# Polypeptide N-acetylgalactosaminyltransferase (GALNT5), Sus scrofa

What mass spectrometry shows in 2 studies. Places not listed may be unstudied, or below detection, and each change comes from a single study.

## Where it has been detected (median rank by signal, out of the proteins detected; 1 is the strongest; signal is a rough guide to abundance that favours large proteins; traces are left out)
  stomach fundus	#550 of 2400 (1 study)
  distal colon	#2100 of 3200 (1 study)

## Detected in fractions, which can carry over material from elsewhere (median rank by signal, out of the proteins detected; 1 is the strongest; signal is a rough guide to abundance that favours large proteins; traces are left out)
  gastric parietal cells, stimulation-associated vesicles	#520 of 2400 (1 study)